**lrba Neurobeachin in Danio rerio [A0A8M1RJV8]**

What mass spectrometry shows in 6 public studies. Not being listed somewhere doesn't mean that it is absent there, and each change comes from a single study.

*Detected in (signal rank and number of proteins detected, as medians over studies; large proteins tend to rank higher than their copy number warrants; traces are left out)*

- gastrointestinal tract [rank 610 of 1700 (1 study)]
- sperm [rank 1500 of 4700 (1 study)]
- liver [rank 2800 of 5200 (1 study)]
- PAC2 cells [rank 3800 of 6400 (1 study)]
- atrium [rank 3600 of 5300 (1 study)]
- larval trunk [rank 3800 of 5700 (1 study)]